## TSN (Translin), Homo sapiens (entries 1 to 262 of 1050)

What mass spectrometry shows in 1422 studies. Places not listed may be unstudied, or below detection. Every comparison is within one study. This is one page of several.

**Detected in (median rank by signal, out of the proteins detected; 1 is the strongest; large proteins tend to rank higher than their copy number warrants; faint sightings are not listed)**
* germinal vesicle oocytes — #160 of 6000 (1 study)
* COR-L24 cells — #190 of 8500 (1 study)
* 2-cell embryo — #180 of 6100 (1 study)
* 143B cells — #160 of 4500 (1 study)
* stem cell-derived cerebral organoids — #200 of 5600 (1 study)
* IMR-90 cells — #240 of 7500 (1 study)
* Merkel cell carcinoma xenograft tumor (Homo sapiens with Mus musculus) — #370 of 11000 (1 study)
* telencephalic organoids — #300 of 5900 (1 study)
* JeKo-1 cells — #300 of 5500 (1 study)
* blastocyst — #330 of 5800 (1 study)
* Mast97 cells — #410 of 8700 (1 study)
* naive T cells — #330 of 5400 (1 study)
* mobilized peripheral blood CD34+ cells — #420 of 8300 (1 study)
* MAST109 cells — #430 of 8700 (1 study)
* hepatic progenitor cells — #270 of 3400 (1 study)
* circulating osteoprogenitor cells — #250 of 2900 (1 study)
* leukemic stem/progenitor cells — #430 of 7800 (1 study)
* KCNR cells — #460 of 8700 (1 study)
* HEK293A cells — #320 of 4400 (1 study)
* sperm — #290 of 3300 (8 studies, middle half 250 to 440)
* memory T cells — #370 of 5500 (1 study)
* PNT1A cells — #380 of 5300 (1 study)
* U1 cells (Homo sapiens with Human immunodeficiency virus 1) — #430 of 6400 (1 study)
* intestinal epithelial cell monolayers — #420 of 5500 (1 study)
* JHOC-5 cells — #470 of 6900 (2 studies, 460 to 480)
* Ewing sarcoma cells — #490 of 7300 (1 study)
* patient-derived glioblastoma cells — #390 of 4100 (1 study)
* adipose tissue mast cells — #340 of 3000 (1 study)
* HepAD38 cells — #410 of 4400 (1 study)
* hepatocyte-like cells — #360 of 3300 (1 study)
* Panc 10.05 cells — #470 of 5500 (1 study)
* meningioma — #300 of 2100 (1 study)
* U937 cells — #480 of 5400 (6 studies, 310 to 1800)
* lentoid bodies — #620 of 8700 (1 study)
* Hep3B2.1-7 cells — #540 of 6600 (1 study)
* SCaBER cells — #500 of 5400 (1 study)
* skin mast cells — #370 of 2900 (1 study)
* skin organoid epidermis — #580 of 7100 (1 study)
* LM3 cells — #500 of 5300 (1 study)
* PLB-985 cells — #540 of 5900 (1 study)
* cultured cancer cells — #640 of 8300 (1 study)
* K029A cells — #580 of 6600 (1 study)
* microglia — #600 of 7200 (1 study)
* lymphoma cell lines — #690 of 9100 (1 study)
* teratoma — #430 of 3400 (1 study)
* Mono-Mac-6 cells — #570 of 6000 (1 study)
* pancreatic ductal adenocarcinoma xenograft (Homo sapiens with Mus musculus) — #390 of 2800 (1 study)
* IMR-32 cells — #420 of 3200 (1 study)
* testis — #470 of 3900 (2 studies, 420 to 530)
* epidermis — #380 of 2400 (2 studies, 370 to 390)
* KM12L4a cells — #580 of 5600 (1 study)
* peripheral blood mononuclear cells — #590 of 5900 (5 studies, 490 to 1500)
* jejunal enteroids — #640 of 6700 (1 study)
* skull bone marrow — #510 of 4300 (1 study)
* neutrophils — #420 of 2900 (5 studies, 240 to 690)
* ML-2 cells — #600 of 5800 (1 study)
* RCC4 cells — #630 of 6300 (1 study)
* pelvis — #580 of 5400 (1 study)
* articular chondrocytes — #680 of 7200 (1 study)
* SQ20B cells — #460 of 3200 (1 study)
* SIG-M5 cells — #610 of 5800 (1 study)
* QBI-293 cells — #680 of 7000 (1 study)
* pelvis bone marrow — #600 of 5500 (1 study)
* Jurkat cells — #610 of 5600 (19 studies, middle half 490 to 820)
* RS4;11 cells — #620 of 5800 (1 study)
* SK-MEL-28 cells — #680 of 7000 (2 studies, 650 to 710)
* TT cells — #740 of 8100 (1 study)
* LS1034 cells — #730 of 7900 (1 study)
* hCMEC/D3 cells — #620 of 5500 (2 studies, 500 to 730)
* KM12SM cells — #680 of 6700 (1 study)
* BLM cells — #730 of 7700 (1 study)
* CA1 region of hippocampus — #610 of 5300 (1 study)
* pancreatic cancer cells — #700 of 7000 (2 studies, 700 to 710)
* stem cell-derived islets — #580 of 4700 (1 study)
* cerebral organoids — #640 of 5700 (8 studies, middle half 580 to 1000)
* WM239A cells — #720 of 7200 (1 study)
* reticulocytes — #290 of 1200 (1 study)
* vertebra bone marrow — #630 of 5400 (1 study)
* patient-derived tumoroids — #690 of 6600 (1 study)
* ME-1 cells — #650 of 5800 (1 study)
* dermal lymphatic endothelial cells — #580 of 4600 (1 study)
* NT2 cells — #670 of 6100 (2 studies, 650 to 680)
* femoral artery — #520 of 3600 (1 study)
* urinary bladder — #580 of 4600 (1 study)
* LUHMES cells — #590 of 4700 (2 studies, 450 to 740)
* EOL-1 cells — #660 of 5900 (1 study)
* LX-2 cells — #740 of 7300 (2 studies, 470 to 1000)
* hESC-derived organoids — #740 of 7200 (1 study)
* iPSC-derived cardiomyocyte differentiation culture — #580 of 4400 (1 study)
* HL-60 cells — #600 of 4600 (6 studies, 310 to 1000)
* A549-ACE2 cells (Homo sapiens with Severe acute respiratory syndrome coronavirus 2) — #670 of 5700 (3 studies, 620 to 960)
* SK-MEL-147 cells — #790 of 8000 (1 study)
* A1847 cells — #590 of 4400 (1 study)
* EA.hy926 cells — #790 of 7900 (2 studies, 730 to 850)
* bone marrow — #550 of 3800 (2 studies, 310 to 790)
* bone marrow reticulocytes — #370 of 1700 (1 study)
* pluripotent stem cells — #670 of 5600 (1 study)
* U-87 MG cells — #640 of 5200 (4 studies, 240 to 2300)
* peripheral blood leukocytes — #570 of 4100 (1 study)
* double-positive cells — #680 of 5800 (1 study)
* KM12C cells — #740 of 6800 (1 study)
* LS180 cells — #940 of 11000 (1 study)
* MM6 cells — #690 of 5900 (1 study)
* SK-OV-3 cells — #600 of 4400 (4 studies, 440 to 1200)
* medulloblastoma — #790 of 7700 (2 studies, 650 to 930)
* ovarian tumor — #770 of 7300 (3 studies, 660 to 800)
* CD4+CCR6+ T cells — #640 of 5000 (1 study)
* entorhinal cortex — #630 of 4800 (1 study)
* neurons — #690 of 5800 (1 study)
* K562 cells — #700 of 5900 (23 studies, middle half 460 to 960)
* DLD-1 cells — #590 of 4200 (8 studies, middle half 460 to 730)
* CD34+ hematopoietic stem/progenitor cells — #760 of 7000 (1 study)
* A549-ACE2 cells (Homo sapiens with Severe acute respiratory syndrome-related coronavirus) — #690 of 5700 (1 study)
* cartilage chondrocytes — #510 of 3100 (1 study)
* pancreatic duct-like organoids — #660 of 5200 (2 studies, 600 to 710)
* H1688 cells — #430 of 2200 (1 study)
* cholangiocytes — #810 of 7500 (1 study)
* HMy2.C1R cells — #830 of 7700 (1 study)
* colorectal cancer organoids — #640 of 4600 (4 studies, 360 to 680)
* iPSC-derived dopaminergic neurons — #880 of 8800 (1 study)
* neural stem cells — #870 of 8400 (2 studies, 640 to 1100)
* imBMEP-A cells — #560 of 3500 (1 study)
* brain organoids (Homo sapiens with Oropouche virus) — #690 of 5200 (1 study)
* HepG2 cells — #730 of 5800 (21 studies, middle half 600 to 1000)
* HFF-1 cells — #660 of 4700 (4 studies, 390 to 2000)
* DAOY cells — #740 of 5900 (2 studies)
* Calu-3 cells (Homo sapiens with Severe acute respiratory syndrome coronavirus 2) — #830 of 7400 (4 studies, 270 to 1600)
* KG-1 cells — #750 of 6000 (1 study)
* H4 neuroglioma cells — #570 of 3500 (1 study)
* glioma stem cells — #820 of 7000 (3 studies, 740 to 980)
* H9 embryonic stem cells — #660 of 4600 (1 study)
* UT-7 cells — #750 of 5900 (1 study)
* upper respiratory tract swabs (Homo sapiens with Severe acute respiratory syndrome coronavirus 2) — #340 of 1200 (1 study)
* pluripotent stem cell-derived neurons — #620 of 4100 (1 study)
* GAMG cells — #820 of 7000 (2 studies, 810 to 840)
* AC16 cells — #790 of 6500 (2 studies, 720 to 870)
* RD cells — #870 of 7700 (2 studies, 490 to 1200)
* T24 cells — #750 of 5700 (3 studies, 740 to 1500)
* BT-20 cells — #770 of 6000 (2 studies, 500 to 1000)
* 1321N1 cells — #1000 of 11000 (1 study)
* SET-2 cells — #770 of 5900 (1 study)
* OCI-AML5 cells — #770 of 5900 (1 study)
* liver sinusoidal endothelial cells — #830 of 6800 (1 study)
* HAP1 cells — #840 of 7000 (12 studies, middle half 780 to 1300)
* skin tumor — #810 of 6500 (1 study)
* vertebra — #760 of 5700 (1 study)
* perirhinal cortex — #710 of 4900 (1 study)
* T2 cells — #700 of 4700 (1 study)
* lung adenocarcinoma cells — #760 of 5600 (3 studies, 630 to 1700)
* HEK293 Flp-In cells — #940 of 8400 (1 study)
* LNCaP AI cells — #840 of 6700 (1 study)
* gastric cancer cell lines — #880 of 7500 (1 study)
* MV4-11 cells — #810 of 6300 (6 studies, 710 to 1400)
* bone marrow stromal stem cells — #620 of 3700 (1 study)
* cartilage — #260 of 620 (1 study)
* PEER cells — #600 of 3400 (1 study)
* induced pluripotent stem cells — #860 of 7000 (20 studies, middle half 710 to 1300)
* JSQ-3 cells — #590 of 3300 (1 study)
* A549-ACE2 cells — #780 of 5700 (3 studies, 630 to 970)
* NT2-D1 cells — #720 of 4800 (1 study)
* Flp-In 293 cells — #910 of 7700 (1 study)
* SK-HEP-1 cells — #630 of 3600 (1 study)
* SCC61 cells — #600 of 3300 (1 study)
* BT-474 cells — #800 of 5800 (4 studies, 580 to 2100)
* pheochromocytoma cells — #640 of 3600 (1 study)
* medulloblastoma tumor — #960 of 8300 (1 study)
* PL-21 cells — #800 of 5700 (1 study)
* OE33 cells — #720 of 4600 (2 studies, 520 to 920)
* iPSC-derived cortical neurons — #790 of 5500 (2 studies, 580 to 990)
* blood neutrophils — #630 of 3500 (10 studies, middle half 490 to 860)
* cortical organoids — #740 of 4800 (5 studies, 560 to 1000)
* olfactory mucosa — #620 of 3300 (1 study)
* SH-SY5Y cells — #900 of 7100 (15 studies, middle half 680 to 1000)
* A431 cells — #840 of 6200 (4 studies, 660 to 1900)
* MOLM-13 cells — #750 of 4800 (4 studies, 400 to 1200)
* SK-MEL-2 cells — #880 of 6600 (1 study)
* SD-1 cells — #820 of 5700 (1 study)
* U2OS cells — #760 of 5000 (19 studies, middle half 460 to 1000)
* enteroids — #860 of 6300 (1 study)
* low-grade serous ovarian cancer cells — #630 of 3400 (1 study)
* melanoma — #930 of 7300 (3 studies, 720 to 1200)
* HMEC-1 cells — #630 of 3300 (1 study)
* pancreatic stellate cells — #710 of 4200 (1 study)
* ChiPS4 cells — #680 of 3900 (1 study)
* SKM-1 cells — #850 of 6000 (1 study)
* KG-1a cells — #850 of 6000 (1 study)
* HEK293T cells — #800 of 5200 (47 studies, middle half 590 to 1100)
* B cells — #590 of 2900 (3 studies, 540 to 1900)
* kidney organoids — #690 of 3800 (2 studies, 520 to 860)
* HLE-B3 cells — #750 of 4600 (1 study)
* RPMI-8226 cells — #870 of 6200 (2 studies, 500 to 1200)
* Ramos cells — #740 of 4500 (5 studies, 300 to 960)
* dermis — #560 of 2500 (2 studies, 350 to 760)
* rectal cancer — #700 of 4000 (1 study)
* brain microvascular endothelial cells — #770 of 4900 (5 studies, 550 to 1000)
* H441 cells — #980 of 7700 (2 studies, 540 to 1400)
* mature monocyte-derived dendritic cells — #690 of 3800 (1 study)
* paraganglioma — #660 of 3500 (1 study)
* bronchial epithelial cells (Homo sapiens with Severe acute respiratory syndrome coronavirus 2) — #820 of 5400 (1 study)
* peripheral blood AML blasts — #830 of 5500 (1 study)
* bronchial epithelial cells (Homo sapiens with Severe acute respiratory syndrome-related coronavirus) — #820 of 5400 (1 study)
* HGEK-16 gingival keratinocytes (Homo sapiens with Aggregatibacter aphrophilus) — #650 of 3300 (1 study)
* LGG275 astrocytoma cells — #820 of 5300 (1 study)
* HT-29 cells — #970 of 7500 (5 studies, 810 to 2100)
* iPSC-derived midbrain progenitor cells — #920 of 6700 (1 study)
* MIA PaCa-2 cells — #810 of 5100 (13 studies, middle half 740 to 1000)
* ocular surface — #450 of 1600 (1 study)
* synovial membrane — #950 of 7000 (1 study)
* MEG-01 cells — #970 of 7300 (2 studies, 840 to 1100)
* colon cancer cells — #890 of 6100 (1 study)
* SGBS preadipocytes — #580 of 2600 (1 study)
* limbal epithelial stem cells — #730 of 4100 (1 study)
* sputum — #480 of 1800 (2 studies, 400 to 560)
* trophectoderm-like cells — #1100 of 8600 (1 study)
* iPSC-derived myoblasts — #870 of 5700 (1 study)
* naive B cells — #660 of 3300 (2 studies, 440 to 880)
* AsPC-1 cells — #730 of 4000 (3 studies, 690 to 820)
* CD34+ bone marrow cells — #740 of 4100 (1 study)
* OKF6/TERT1 cells — #750 of 4100 (1 study)
* blood — #360 of 950 (3 studies, 330 to 1800)
* UM-UC-3 cells — #750 of 4100 (2 studies, 640 to 860)
* neuroblastoma cells — #610 of 2700 (2 studies, 270 to 940)
* C3A cells — #690 of 3400 (1 study)
* HGEK-16 gingival keratinocytes — #650 of 3100 (1 study)
* NCI-H1650 cells — #680 of 3300 (1 study)
* ACHN cells — #690 of 3400 (1 study)
* HGEK-16 gingival keratinocytes (Homo sapiens with Aggregatibacter actinomycetemcomitans) — #680 of 3300 (1 study)
* internal thoracic artery endothelial cells — #650 of 3000 (1 study)
* ERα-CALUX cells — #810 of 4700 (1 study)
* PC-3 cells — #900 of 5800 (10 studies, middle half 730 to 1000)
* muscle-tendon tissue — #650 of 3000 (1 study)
* LPS141 cells — #970 of 6600 (1 study)
* low-density neutrophils — #680 of 3200 (1 study)
* peripheral blood leukemia cells — #890 of 5600 (3 studies, 840 to 920)
* dental pulp stem cells — #790 of 4400 (1 study)
* vertebral bone marrow — #330 of 760 (1 study)
* Expi293F cells — #700 of 3400 (1 study)
* Ishikawa cells — #880 of 5400 (2 studies, 760 to 990)
* H4 cells — #860 of 5100 (1 study)
* oocytes — #530 of 1900 (1 study)
* A673 cells — #930 of 5900 (2 studies, 790 to 1100)
* monocytes (Homo sapiens with Zika virus) — #640 of 2800 (1 study)
* SK-MEL-239 cells — #830 of 4700 (1 study)
* BT40 cells — #830 of 4600 (1 study)
* LOUCY cells — #740 of 3600 (1 study)
* cultured adipocytes — #940 of 6000 (1 study)
* organotypic epidermis — #1000 of 6700 (1 study)
* liver metastasis — #1000 of 7000 (1 study)
* skull — #790 of 4200 (2 studies, 710 to 880)
* A549 cells (Homo sapiens with Influenza B virus) — #890 of 5300 (1 study)
* red blood cells — #310 of 650 (6 studies, 210 to 360)
* 293T cells — #900 of 5400 (2 studies, 520 to 1300)
* SUP-T1 cells — #640 of 2700 (2 studies, 560 to 720)
* A431/CCKBR cells — #730 of 3500 (1 study)
* SW1463 cells — #1100 of 8600 (1 study)
* OVSAHO cells — #870 of 5000 (1 study)
* SK-N-BE(2) cells — #1000 of 6600 (2 studies, 890 to 1100)
* OECM-1 cells — #1000 of 6700 (1 study)
* HEL92.1.7 cells — #950 of 5800 (1 study)
* NB4 cells — #870 of 4900 (2 studies, 680 to 1100)
* tumor interstitial fluid — #460 of 1400 (2 studies, 350 to 580)
* osteosarcoma cells — #1000 of 7100 (1 study)